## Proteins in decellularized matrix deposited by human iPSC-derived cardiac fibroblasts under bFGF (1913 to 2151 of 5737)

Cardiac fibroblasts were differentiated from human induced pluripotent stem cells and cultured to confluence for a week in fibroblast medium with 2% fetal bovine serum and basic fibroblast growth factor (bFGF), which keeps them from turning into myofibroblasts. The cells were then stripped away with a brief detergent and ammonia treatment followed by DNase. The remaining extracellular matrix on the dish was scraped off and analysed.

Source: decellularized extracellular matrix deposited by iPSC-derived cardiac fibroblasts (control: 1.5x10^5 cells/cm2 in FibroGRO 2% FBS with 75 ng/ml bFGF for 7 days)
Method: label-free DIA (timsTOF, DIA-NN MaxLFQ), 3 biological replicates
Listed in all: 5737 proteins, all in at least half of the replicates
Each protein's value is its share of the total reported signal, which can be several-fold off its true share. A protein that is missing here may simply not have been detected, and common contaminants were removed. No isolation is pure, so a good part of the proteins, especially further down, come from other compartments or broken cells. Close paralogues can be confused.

1913. UBA1 (Ubiquitin-like modifier-activating enzyme 1) [P22314] [56 ppm, annotated in: cytoplasm and mitochondrion]
1914. FYN (Tyrosine-protein kinase Fyn) [P06241] [56 ppm, annotated in: cytoplasm and nucleus]
1915. NAV1 (Neuron navigator 1) [Q8NEY1] [56 ppm, annotated in: cytoplasm and cytoskeleton]
1916. LSM3 (U6 snRNA-associated Sm-like protein LSm3) [P62310] [56 ppm, annotated in: nucleus]
1917. CGGBP1 (CGG triplet repeat-binding protein 1) [Q9UFW8] [56 ppm, annotated in: nucleus]
1918. SIPA1 (Signal-induced proliferation-associated protein 1) [Q96FS4] [56 ppm, annotated in: nucleus and cytoplasm]
1919. ETFA (Electron transfer flavoprotein subunit alpha, mitochondrial) [P13804] [56 ppm, annotated in: mitochondrion]
1920. IARS2 (Isoleucine--tRNA ligase, mitochondrial) [Q9NSE4] [56 ppm, annotated in: mitochondrion]
1921. SUMO1P1 (Small ubiquitin-related modifier 5) [G2XKQ0] [56 ppm, annotated in: nucleus]
1922. ASCC1 (Activating signal cointegrator 1 complex subunit 1) [Q8N9N2] [56 ppm, annotated in: nucleus]
1923. DCTN3 (Dynactin subunit 3) [O75935] [56 ppm, annotated in: cytoplasm and cytoskeleton]
1924. MRPL48 (Large ribosomal subunit protein mL48) [Q96GC5] [56 ppm, annotated in: mitochondrion]
1925. COX6B1 (Cytochrome c oxidase subunit 6B1) [P14854] [56 ppm, annotated in: mitochondrion]
1926. PRNP (Major prion protein) [P04156] [55 ppm, annotated in: cell membrane and Golgi]
1927. PPM1G (Protein phosphatase 1G) [O15355] [55 ppm, annotated in: cytoplasm and membrane]
1928. DDX54 (ATP-dependent RNA helicase DDX54) [Q8TDD1] [55 ppm, annotated in: nucleus and nucleolus]
1929. MPHOSPH6 (M-phase phosphoprotein 6) [Q99547] [55 ppm, annotated in: nucleus and nucleolus]
1930. TRIR (Telomerase RNA component interacting RNase) [Q9BQ61] [55 ppm]
1931. HYOU1 (Hypoxia up-regulated protein 1) [Q9Y4L1] [55 ppm, annotated in: endoplasmic reticulum]
1932. LGALS3BP (Galectin-3-binding protein) [Q08380] [55 ppm, annotated in: secreted and extracellular space]
1933. EDN1 (Endothelin-1) [P05305] [55 ppm, annotated in: secreted]
1934. EPB41L2 (Band 4.1-like protein 2) [O43491] [55 ppm, annotated in: cytoplasm and cytoskeleton]
1935. GOLGA3 (Golgin subfamily A member 3) [Q08378] [55 ppm, annotated in: cytoplasm and Golgi]
1936. LAMP2 (Lysosome-associated membrane glycoprotein 2) [P13473] [55 ppm, annotated in: lysosome and endosome membrane]
1937. CCNY (Cyclin-Y) [Q8ND76] [55 ppm, annotated in: cell membrane and nucleus]
1938. NRP1 (Neuropilin-1) [O14786] [55 ppm, annotated in: secreted and mitochondrion]
1939. SPICE1 (Spindle and centriole-associated protein 1) [Q8N0Z3] [55 ppm, annotated in: cytoplasm and cytoskeleton]
1940. EXD2 (Exonuclease 3'-5' domain-containing protein 2) [Q9NVH0] [55 ppm, annotated in: mitochondrion and nucleus]
1941. ISG15 (Ubiquitin-like protein ISG15) [P05161] [55 ppm, annotated in: cytoplasm and secreted]
1942. TPT1 (Translationally-controlled tumor protein) [P13693] [55 ppm, annotated in: cytoplasm]
1943. TGFB1 (Transforming growth factor beta-1 proprotein) [P01137] [55 ppm, annotated in: secreted and extracellular space]
1944. RRP15 (RRP15-like protein) [Q9Y3B9] [55 ppm]
1945. AP1G1 (AP-1 complex subunit gamma-1) [O43747] [55 ppm, annotated in: Golgi and cytoplasmic vesicle]
1946. BIN1 (Myc box-dependent-interacting protein 1) [O00499] [55 ppm, annotated in: nucleus and cytoplasm]
1947. GRPEL1 (GrpE protein homolog 1, mitochondrial) [Q9HAV7] [54 ppm, annotated in: mitochondrion]
1948. CDC16 (Cell division cycle protein 16 homolog) [Q13042] [54 ppm, annotated in: cytoplasm and cytoskeleton]
1949. SNTB1 (Beta-1-syntrophin) [Q13884] [54 ppm, annotated in: cell membrane and sarcolemma]
1950. VPS28 (Vacuolar protein sorting-associated protein 28 homolog) [Q9UK41] [54 ppm, annotated in: cell membrane and late endosome membrane]
1951. URB2 (Unhealthy ribosome biogenesis protein 2 homolog) [Q14146] [54 ppm, annotated in: nucleus and nucleolus]
1952. RBM12 (RNA-binding protein 12) [Q9NTZ6] [54 ppm, annotated in: nucleus]
1953. C3orf38 (Uncharacterized protein C3orf38) [Q5JPI3] [54 ppm]
1954. HSD17B10 (3-hydroxyacyl-CoA dehydrogenase type-2) [Q99714] [54 ppm, annotated in: mitochondrion]
1955. NEMF (Ribosome quality control complex subunit NEMF) [O60524] [54 ppm, annotated in: cytoplasm and cytosol]
1956. ATP2B4 (Plasma membrane calcium-transporting ATPase 4) [P23634] [54 ppm, annotated in: cell membrane and cell projection]
1957. WDR77 (Methylosome protein WDR77) [Q9BQA1] [54 ppm, annotated in: nucleus and cytoplasm]
1958. ALDH7A1 (Alpha-aminoadipic semialdehyde dehydrogenase) [P49419] [54 ppm, annotated in: cytoplasm and cytosol]
1959. U2SURP (U2 snRNP-associated SURP motif-containing protein) [O15042] [54 ppm, annotated in: nucleus]
1960. PIH1D1 (PIH1 domain-containing protein 1) [Q9NWS0] [54 ppm, annotated in: nucleus]
1961. CUL1 (Cullin-1) [Q13616] [54 ppm]
1962. GOLGA7 (Golgin subfamily A member 7) [Q7Z5G4] [54 ppm, annotated in: Golgi]
1963. DNAJB9 (DnaJ homolog subfamily B member 9) [Q9UBS3] [54 ppm, annotated in: endoplasmic reticulum]
1964. ATP1B1 (Sodium/potassium-transporting ATPase subunit beta-1) [P05026] [54 ppm, annotated in: cell membrane and apical cell membrane]
1965. TRPM4 (Transient receptor potential cation channel subfamily M member 4) [Q8TD43] [54 ppm, annotated in: cell membrane and endoplasmic reticulum]
1966. STEAP3 (Metalloreductase STEAP3) [Q658P3] [54 ppm, annotated in: endosome membrane]
1967. LRCH3 (DISP complex protein LRCH3) [Q96II8] [54 ppm, annotated in: cytoplasm]
1968. ABHD12 (Lysophosphatidylserine lipase ABHD12) [Q8N2K0] [54 ppm, annotated in: endoplasmic reticulum]
1969. UQCRH (Cytochrome b-c1 complex subunit 6, mitochondrial) [P07919] [54 ppm, annotated in: mitochondrion]
1970. GSTA5 (Glutathione S-transferase A5) [Q7RTV2] [54 ppm, annotated in: cytoplasm]
1971. MTA1 (Metastasis-associated protein MTA1) [Q13330] [54 ppm, annotated in: nucleus and cytoplasm]
1972. UTRN (Utrophin) [P46939] [54 ppm, annotated in: postsynaptic cell membrane and cytoplasm]
1973. TMEM65 (Transmembrane protein 65) [Q6PI78] [54 ppm, annotated in: cell membrane and mitochondrion]
1974. SDC4 (Syndecan-4) [P31431] [54 ppm, annotated in: membrane and secreted]
1975. LEMD3 (Inner nuclear membrane protein Man1) [Q9Y2U8] [54 ppm, annotated in: nucleus]
1976. PFKL (ATP-dependent 6-phosphofructokinase, liver type) [P17858] [54 ppm, annotated in: cytoplasm]
1977. ENG (Endoglin) [P17813] [54 ppm, annotated in: cell membrane]
1978. CRKL (Crk-like protein) [P46109] [54 ppm]
1979. TAOK3 (Serine/threonine-protein kinase TAO3) [Q9H2K8] [54 ppm, annotated in: cytoplasm and cell membrane]
1980. FHL1 (Four and a half LIM domains protein 1) [Q13642] [53 ppm, annotated in: cytoplasm and nucleus]
1981. ITSN1 (Intersectin-1) [Q15811] [53 ppm, annotated in: endomembrane system and synapse]
1982. SLC2A10 (Solute carrier family 2, facilitated glucose transporter member 10) [O95528] [53 ppm, annotated in: endomembrane system and cytoplasm]
1983. CLTB (Clathrin light chain B) [P09497] [53 ppm, annotated in: cytoplasmic vesicle membrane and membrane]
1984. RAB32 (Ras-related protein Rab-32) [Q13637] [53 ppm, annotated in: mitochondrion and cytoplasmic vesicle]
1985. NSUN2 (RNA cytosine C(5)-methyltransferase NSUN2) [Q08J23] [53 ppm, annotated in: nucleus and nucleolus]
1986. GIPC1 (PDZ domain-containing protein GIPC1) [O14908] [53 ppm, annotated in: cytoplasm and membrane]
1987. NDUFB9 (NADH dehydrogenase [ubiquinone] 1 beta subcomplex subunit 9) [Q9Y6M9] [53 ppm, annotated in: mitochondrion]
1988. ZFR (Zinc finger RNA-binding protein) [Q96KR1] [53 ppm, annotated in: nucleus and cytoplasm]
1989. ELOB (Elongin-B) [Q15370] [53 ppm, annotated in: nucleus]
1990. SNRNP70 (U1 small nuclear ribonucleoprotein 70 kDa) [P08621] [53 ppm, annotated in: nucleus and nucleoplasm]
1991. TRIO (Triple functional domain protein) [O75962] [53 ppm, annotated in: cytoplasm and cell projection]
1992. PNKP (Bifunctional polynucleotide phosphatase/kinase) [Q96T60] [53 ppm, annotated in: nucleus and chromosome]
1993. CC2D1A (Coiled-coil and C2 domain-containing protein 1A) [Q6P1N0] [53 ppm, annotated in: cytoplasm and nucleus]
1994. OXA1L (Mitochondrial inner membrane protein OXA1L) [Q15070] [53 ppm, annotated in: mitochondrion]
1995. NDUFA2 (NADH dehydrogenase [ubiquinone] 1 alpha subcomplex subunit 2) [O43678] [53 ppm, annotated in: mitochondrion]
1996. BAIAP2 (BAR/IMD domain-containing adapter protein 2) [Q9UQB8] [53 ppm, annotated in: cytoplasm and membrane]
1997. NXF1 (Nuclear RNA export factor 1) [Q9UBU9] [53 ppm, annotated in: nucleus and nucleoplasm]
1998. MKI67 (Proliferation marker protein Ki-67) [P46013] [53 ppm, annotated in: chromosome and nucleus]
1999. FRG1 (Protein FRG1) [Q14331] [53 ppm, annotated in: nucleus and cajal body]
2000. NIN (Ninein) [Q8N4C6] [53 ppm, annotated in: cytoplasm and cytoskeleton]
2001. NCOA5 (Nuclear receptor coactivator 5) [Q9HCD5] [53 ppm, annotated in: nucleus]
2002. LRPAP1 (Alpha-2-macroglobulin receptor-associated protein) [P30533] [53 ppm, annotated in: rough endoplasmic reticulum lumen and endoplasmic reticulum]
2003. AFG2A (ATPase family gene 2 protein homolog A) [Q8NB90] [52 ppm, annotated in: cytoplasm and mitochondrion]
2004. THYN1 (Thymocyte nuclear protein 1) [Q9P016] [52 ppm, annotated in: nucleus]
2005. HS3ST3B1/HS3ST3A1 (Heparan sulfate glucosamine 3-O-sulfotransferase 3B1) [Q9Y662] [52 ppm, annotated in: Golgi]
2006. NDUFS6 (NADH dehydrogenase [ubiquinone] iron-sulfur protein 6, mitochondrial) [O75380] [52 ppm, annotated in: mitochondrion]
2007. GRN (Progranulin) [P28799] [52 ppm, annotated in: secreted and lysosome]
2008. ALG3 (Dol-P-Man:Man(5)GlcNAc(2)-PP-Dol alpha-1,3-mannosyltransferase) [Q92685] [52 ppm, annotated in: endoplasmic reticulum]
2009. AP3S1 (AP-3 complex subunit sigma-1) [Q92572] [52 ppm, annotated in: Golgi and cytoplasmic vesicle membrane]
2010. RPRD1B (Regulation of nuclear pre-mRNA domain-containing protein 1B) [Q9NQG5] [52 ppm, annotated in: nucleus]
2011. CDCP1 (CUB domain-containing protein 1) [Q9H5V8] [52 ppm, annotated in: cell membrane and secreted]
2012. CHPF (Chondroitin sulfate synthase 2) [Q8IZ52] [52 ppm, annotated in: Golgi and cytoplasm]
2013. EMC8 (ER membrane protein complex subunit 8) [O43402] [52 ppm, annotated in: endoplasmic reticulum]
2014. AMY1B/AMY1C/AMY1A (Alpha-amylase 1B) [P0DTE7] [52 ppm, annotated in: secreted]
2015. CBR3/CBR1 (Carbonyl reductase [NADPH] 3) [O75828] [52 ppm, annotated in: cytoplasm]
2016. ALPL (Alkaline phosphatase, tissue-nonspecific isozyme) [P05186] [52 ppm, annotated in: cell membrane and extracellular vesicle membrane]
2017. XAB2 (Pre-mRNA-splicing factor SYF1) [Q9HCS7] [52 ppm, annotated in: nucleus]
2018. RHEB (GTP-binding protein Rheb) [Q15382] [52 ppm, annotated in: endomembrane system and lysosome]
2019. CMPK1 (UMP-CMP kinase) [P30085] [52 ppm, annotated in: nucleus and cytoplasm]
2020. ZC2HC1A (Zinc finger C2HC domain-containing protein 1A) [Q96GY0] [52 ppm]
2021. ADH5 (Alcohol dehydrogenase class-3) [P11766] [52 ppm, annotated in: cytoplasm]
2022. CHP1 (Calcineurin B homologous protein 1) [Q99653] [51 ppm, annotated in: nucleus and cytoplasm]
2023. CPSF7 (Cleavage and polyadenylation specificity factor subunit 7) [Q8N684] [51 ppm, annotated in: nucleus and cytoplasm]
2024. GTF3C1 (General transcription factor 3C polypeptide 1) [Q12789] [51 ppm, annotated in: nucleus]
2025. RRAS2 (Ras-related protein R-Ras2) [P62070] [51 ppm, annotated in: cell membrane and Golgi]
2026. DBNL (Drebrin-like protein) [Q9UJU6] [51 ppm, annotated in: cytoplasm and cytoskeleton]
2027. FNDC3B (Fibronectin type III domain-containing protein 3B) [Q53EP0] [51 ppm, annotated in: membrane]
2028. DCUN1D3 (DCN1-like protein 3) [Q8IWE4] [51 ppm, annotated in: cell membrane and cytoplasm]
2029. NT5DC2 (5'-nucleotidase domain-containing protein 2) [Q9H857] [51 ppm, annotated in: cytoplasm]
2030. ELOC (Elongin-C) [Q15369] [51 ppm, annotated in: nucleus]
2031. SRSF5 (Serine/arginine-rich splicing factor 5) [Q13243] [51 ppm, annotated in: nucleus]
2032. AFG2B (ATPase family gene 2 protein homolog B) [Q9BVQ7] [51 ppm, annotated in: cytoplasm and cytoskeleton]
2033. SLC16A1 (Monocarboxylate transporter 1) [P53985] [51 ppm, annotated in: cell membrane and basolateral cell membrane]
2034. DPYSL4 (Dihydropyrimidinase-related protein 4) [O14531] [51 ppm, annotated in: cytoplasm]
2035. MRPL9 (Large ribosomal subunit protein bL9m) [Q9BYD2] [51 ppm, annotated in: mitochondrion]
2036. HNRNPF (Heterogeneous nuclear ribonucleoprotein F) [P52597] [51 ppm, annotated in: nucleus and nucleoplasm]
2037. ALG11 (GDP-Man:Man(3)GlcNAc(2)-PP-Dol alpha-1,2-mannosyltransferase) [Q2TAA5] [51 ppm, annotated in: endoplasmic reticulum]
2038. MIDEAS (Mitotic deacetylase-associated SANT domain protein) [Q6PJG2] [51 ppm, annotated in: nucleus]
2039. RANGAP1 (Ran GTPase-activating protein 1) [P46060] [51 ppm, annotated in: cytoplasm and nucleus]
2040. INTS13 (Integrator complex subunit 13) [Q9NVM9] [51 ppm, annotated in: nucleus and cytoplasm]
2041. POLR1G (DNA-directed RNA polymerase I subunit RPA34) [O15446] [51 ppm, annotated in: nucleus and nucleolus]
2042. ARHGAP35 (Rho GTPase-activating protein 35) [Q9NRY4] [51 ppm, annotated in: cytoplasm and cytoskeleton]
2043. EIF2AK4 (eIF-2-alpha kinase GCN2) [Q9P2K8] [51 ppm, annotated in: cytoplasm]
2044. MARCKSL1 (MARCKS-related protein) [P49006] [51 ppm, annotated in: cytoplasm and cytoskeleton]
2045. SEC11C (Signal peptidase complex catalytic subunit SEC11C) [Q9BY50] [51 ppm, annotated in: endoplasmic reticulum]
2046. HACD2 (Very-long-chain (3R)-3-hydroxyacyl-CoA dehydratase 2) [Q6Y1H2] [51 ppm, annotated in: endoplasmic reticulum]
2047. ANKLE2 (Ankyrin repeat and LEM domain-containing protein 2) [Q86XL3] [51 ppm, annotated in: endoplasmic reticulum]
2048. LNPEP (Leucyl-cystinyl aminopeptidase) [Q9UIQ6] [51 ppm, annotated in: cell membrane and secreted]
2049. SKIC2 (Superkiller complex protein 2) [Q15477] [51 ppm, annotated in: nucleus and cytoplasm]
2050. PDGFRB (Platelet-derived growth factor receptor beta) [P09619] [50 ppm, annotated in: cell membrane and cytoplasmic vesicle]
2051. SKIC8 (Superkiller complex protein 8) [Q9GZS3] [50 ppm, annotated in: nucleus and cytoplasm]
2052. SRP19 (Signal recognition particle 19 kDa protein) [P09132] [50 ppm, annotated in: cytoplasm and nucleus]
2053. UQCR10 (Cytochrome b-c1 complex subunit 9) [Q9UDW1] [50 ppm, annotated in: mitochondrion]
2054. CD82 (CD82 antigen) [P27701] [50 ppm, annotated in: cell membrane and cytoplasmic vesicle]
2055. CSTF3 (Cleavage stimulation factor subunit 3) [Q12996] [50 ppm, annotated in: nucleus]
2056. WTAP (Pre-mRNA-splicing regulator WTAP) [Q15007] [50 ppm, annotated in: nucleus and nucleoplasm]
2057. AFG3L2 (Mitochondrial inner membrane m-AAA protease component AFG3L2) [Q9Y4W6] [50 ppm, annotated in: mitochondrion]
2058. ANXA4 (Annexin A4) [P09525] [50 ppm, annotated in: zymogen granule membrane]
2059. SRRT (Serrate RNA effector molecule homolog) [Q9BXP5] [50 ppm, annotated in: nucleus and nucleoplasm]
2060. CORO2A (Coronin-2A) [Q92828] [50 ppm]
2061. CENPB (Major centromere autoantigen B) [P07199] [50 ppm, annotated in: nucleus and chromosome]
2062. PCMT1 (Protein-L-isoaspartate(D-aspartate) O-methyltransferase) [P22061] [50 ppm, annotated in: cytoplasm and cytosol]
2063. MRPL45 (Large ribosomal subunit protein mL45) [Q9BRJ2] [50 ppm, annotated in: mitochondrion]
2064. WASHC2A/WASHC2C (WASH complex subunit 2A) [Q641Q2] [50 ppm, annotated in: early endosome membrane and cell membrane]
2065. ZMPSTE24 (CAAX prenyl protease 1 homolog) [O75844] [50 ppm, annotated in: endoplasmic reticulum and nucleus]
2066. PLCB3 (1-phosphatidylinositol 4,5-bisphosphate phosphodiesterase beta-3) [Q01970] [50 ppm, annotated in: cytoplasm and membrane]
2067. NSMCE4A (Non-structural maintenance of chromosomes element 4 homolog A) [Q9NXX6] [50 ppm, annotated in: nucleus and chromosome]
2068. ODF2 (Outer dense fiber protein 2) [Q5BJF6] [50 ppm, annotated in: cytoplasm and cytoskeleton]
2069. CD55 (Complement decay-accelerating factor) [P08174] [50 ppm, annotated in: cell membrane and secreted]
2070. GATAD2A (Transcriptional repressor p66-alpha) [Q86YP4] [50 ppm, annotated in: nucleus and chromosome]
2071. GTF2F2 (General transcription factor IIF subunit 2) [P13984] [50 ppm, annotated in: nucleus]
2072. DYNLRB1 (Dynein light chain roadblock-type 1) [Q9NP97] [50 ppm, annotated in: cytoplasm and cytoskeleton]
2073. XRN1 (5'-3' exoribonuclease 1) [Q8IZH2] [50 ppm, annotated in: cytoplasm]
2074. TMEM41A (Transmembrane protein 41A) [Q96HV5] [50 ppm, annotated in: membrane]
2075. PSMB6 (Proteasome subunit beta type-6) [P28072] [50 ppm, annotated in: cytoplasm and nucleus]
2076. STING1 (Stimulator of interferon genes protein) [Q86WV6] [50 ppm, annotated in: endoplasmic reticulum and cytoplasm]
2077. CHMP2A (Charged multivesicular body protein 2a) [O43633] [50 ppm, annotated in: late endosome membrane and nucleus]
2078. TWF2 (Twinfilin-2) [Q6IBS0] [50 ppm, annotated in: cytoplasm and cytoskeleton]
2079. DAB2 (Disabled homolog 2) [P98082] [50 ppm, annotated in: cytoplasm and cytoplasmic vesicle]
2080. STRIP1 (Striatin-interacting protein 1) [Q5VSL9] [50 ppm, annotated in: cytoplasm]
2081. MRPL46 (Large ribosomal subunit protein mL46) [Q9H2W6] [50 ppm, annotated in: mitochondrion]
2082. HDAC9 (Histone deacetylase 9) [Q9UKV0] [50 ppm, annotated in: nucleus]
2083. YES1 (Tyrosine-protein kinase Yes) [P07947] [50 ppm, annotated in: cell membrane and cytoplasm]
2084. DOLK (Dolichol kinase) [Q9UPQ8] [50 ppm, annotated in: endoplasmic reticulum]
2085. DHX33 (ATP-dependent RNA helicase DHX33) [Q9H6R0] [49 ppm, annotated in: nucleus and nucleolus]
2086. PDCD10 (Programmed cell death protein 10) [Q9BUL8] [49 ppm, annotated in: cytoplasm and Golgi]
2087. SLC27A4 (Long-chain fatty acid transport protein 4) [Q6P1M0] [49 ppm, annotated in: endoplasmic reticulum]
2088. EXOC2 (Exocyst complex component 2) [Q96KP1] [49 ppm, annotated in: midbody and midbody ring]
2089. GRB2 (Growth factor receptor-bound protein 2) [P62993] [49 ppm, annotated in: nucleus and cytoplasm]
2090. NTM (Neurotrimin) [Q9P121] [49 ppm, annotated in: cell membrane]
2091. ALCAM (CD166 antigen) [Q13740] [49 ppm, annotated in: cell membrane and cell projection]
2092. PNPLA6 (Patatin-like phospholipase domain-containing protein 6) [Q8IY17] [49 ppm, annotated in: endoplasmic reticulum]
2093. TPP1 (Tripeptidyl-peptidase 1) [O14773] [49 ppm, annotated in: lysosome and melanosome]
2094. PDS5B (Sister chromatid cohesion protein PDS5 homolog B) [Q9NTI5] [49 ppm, annotated in: nucleus]
2095. VASN (Vasorin) [Q6EMK4] [49 ppm, annotated in: membrane and secreted]
2096. PDCD6 (Programmed cell death protein 6) [O75340] [49 ppm, annotated in: endoplasmic reticulum and cytoplasmic vesicle]
2097. VAMP7 (Vesicle-associated membrane protein 7) [P51809] [49 ppm, annotated in: cytoplasmic vesicle and secretory vesicle membrane]
2098. RBM42 (RNA-binding protein 42) [Q9BTD8] [49 ppm, annotated in: nucleus and cytoplasm]
2099. WDR46 (WD repeat-containing protein 46) [O15213] [49 ppm, annotated in: nucleus and nucleolus]
2100. PAPSS1 (Bifunctional 3'-phosphoadenosine 5'-phosphosulfate synthase 1) [O43252] [49 ppm]
2101. MTX3 (Metaxin-3) [Q5HYI7] [49 ppm, annotated in: mitochondrion]
2102. MICAL2 ([F-actin]-monooxygenase MICAL2) [O94851] [49 ppm, annotated in: nucleus and cytoplasm]
2103. ADRM1 (Proteasomal ubiquitin receptor ADRM1) [Q16186] [49 ppm, annotated in: cytoplasm and nucleus]
2104. UQCC2 (Ubiquinol-cytochrome c reductase complex assembly factor 2) [Q9BRT2] [49 ppm, annotated in: mitochondrion]
2105. UBTF (Nucleolar transcription factor 1) [P17480] [49 ppm, annotated in: nucleus and nucleolus]
2106. DDRGK1 (DDRGK domain-containing protein 1) [Q96HY6] [48 ppm, annotated in: endoplasmic reticulum]
2107. DIPK2A (Divergent protein kinase domain 2A) [Q8NDZ4] [48 ppm, annotated in: cytoplasmic vesicle and copi-coated vesicle]
2108. AATF (Protein AATF) [Q9NY61] [48 ppm, annotated in: nucleus and nucleolus]
2109. MBNL2/MBNL1 (Muscleblind-like protein 2) [Q5VZF2] [48 ppm, annotated in: nucleus and cytoplasm]
2110. ATP6AP1 (V-type proton ATPase subunit S1) [Q15904] [48 ppm, annotated in: endoplasmic reticulum and cytoplasmic vesicle]
2111. BET1 (BET1 homolog) [O15155] [48 ppm, annotated in: endoplasmic reticulum and Golgi]
2112. ST6GAL2 (Beta-galactoside alpha-2,6-sialyltransferase 2) [Q96JF0] [48 ppm, annotated in: Golgi]
2113. DNPEP (Aspartyl aminopeptidase) [Q9ULA0] [48 ppm, annotated in: cytoplasm]
2114. TMX2 (Thioredoxin-related transmembrane protein 2) [Q9Y320] [48 ppm, annotated in: endoplasmic reticulum and mitochondrion]
2115. NUDC (Nuclear migration protein nudC) [Q9Y266] [48 ppm, annotated in: cytoplasm and cytoskeleton]
2116. MRPS15 (Small ribosomal subunit protein uS15m) [P82914] [48 ppm, annotated in: mitochondrion]
2117. MYO5C/MYO5B/MYO5A (Unconventional myosin-Vc) [Q9NQX4] [48 ppm]
2118. VBP1 (Prefoldin subunit 3) [P61758] [48 ppm, annotated in: cytoplasm and nucleus]
2119. PLXNB2 (Plexin-B2) [O15031] [48 ppm, annotated in: cell membrane]
2120. EHMT1 (Histone-lysine N-methyltransferase EHMT1) [Q9H9B1] [48 ppm, annotated in: nucleus and chromosome]
2121. MRPS35 (Small ribosomal subunit protein mS35) [P82673] [48 ppm, annotated in: mitochondrion]
2122. ATP6V1H (V-type proton ATPase subunit H) [Q9UI12] [48 ppm, annotated in: cytoplasmic vesicle and clathrin-coated vesicle membrane]
2123. ADSL (Adenylosuccinate lyase) [P30566] [48 ppm]
2124. FAM3C (Protein FAM3C) [Q92520] [48 ppm, annotated in: secreted and cytoplasmic vesicle]
2125. ARL2 (ADP-ribosylation factor-like protein 2) [P36404] [48 ppm, annotated in: mitochondrion and cytoplasm]
2126. ECI2 (Enoyl-CoA delta isomerase 2) [O75521] [48 ppm, annotated in: mitochondrion and peroxisome]
2127. ERC1 (ELKS/Rab6-interacting/CAST family member 1) [Q8IUD2] [48 ppm, annotated in: cytoplasm and cytoskeleton]
2128. TIPRL (TIP41-like protein) [O75663] [48 ppm, annotated in: cytoplasm]
2129. RCN1 (Reticulocalbin-1) [Q15293] [48 ppm, annotated in: endoplasmic reticulum]
2130. CAMK2G (Calcium/calmodulin-dependent protein kinase type II subunit gamma) [Q13555] [47 ppm, annotated in: sarcoplasmic reticulum membrane]
2131. NDC1 (Nucleoporin NDC1) [Q9BTX1] [47 ppm, annotated in: nucleus and nuclear pore complex]
2132. MYO9B (Unconventional myosin-IXb) [Q13459] [47 ppm, annotated in: cytoplasm and cell cortex]
2133. SUPT4H1 (Transcription elongation factor SPT4) [P63272] [47 ppm, annotated in: nucleus]
2134. RABL3 (Rab-like protein 3) [Q5HYI8] [47 ppm]
2135. COA3 (Cytochrome c oxidase assembly factor 3 homolog, mitochondrial) [Q9Y2R0] [47 ppm, annotated in: mitochondrion]
2136. H3C1/H3-3A/H3-4/… (Histone H3.1) [P68431] [47 ppm, annotated in: nucleus and chromosome]
2137. NPM3 (Nucleoplasmin-3) [O75607] [47 ppm, annotated in: nucleus and nucleolus]
2138. VPS29 (Vacuolar protein sorting-associated protein 29) [Q9UBQ0] [47 ppm, annotated in: cytoplasm and membrane]
2139. DHX29 (ATP-dependent RNA helicase DHX29) [Q7Z478] [47 ppm, annotated in: cytoplasm]
2140. TNS3 (Tensin-3) [Q68CZ2] [47 ppm, annotated in: cell junction and focal adhesion]
2141. NAA25 (N-alpha-acetyltransferase 25, NatB auxiliary subunit) [Q14CX7] [47 ppm, annotated in: cytoplasm]
2142. EIF4G3 (Eukaryotic translation initiation factor 4 gamma 3) [O43432] [47 ppm]
2143. PAK4 (Serine/threonine-protein kinase PAK 4) [O96013] [47 ppm, annotated in: cytoplasm]
2144. NOLC1 (Nucleolar and coiled-body phosphoprotein 1) [Q14978] [47 ppm, annotated in: nucleus and nucleolus]
2145. PDS5A (Sister chromatid cohesion protein PDS5 homolog A) [Q29RF7] [47 ppm, annotated in: nucleus]
2146. LARP1B/LARP1 (La-related protein 1B) [Q659C4] [47 ppm]
2147. AGT (Angiotensinogen) [P01019] [47 ppm, annotated in: secreted]
2148. NTMT1 (N-terminal Xaa-Pro-Lys N-methyltransferase 1) [Q9BV86] [47 ppm, annotated in: nucleus]
2149. SSB (Lupus La protein) [P05455] [47 ppm, annotated in: nucleus]
2150. MARCHF5 (E3 ubiquitin-protein ligase MARCHF5) [Q9NX47] [47 ppm, annotated in: mitochondrion and endoplasmic reticulum]
2151. MCM3AP (Germinal-center associated nuclear protein) [O60318] [47 ppm, annotated in: nucleus and nuclear pore complex]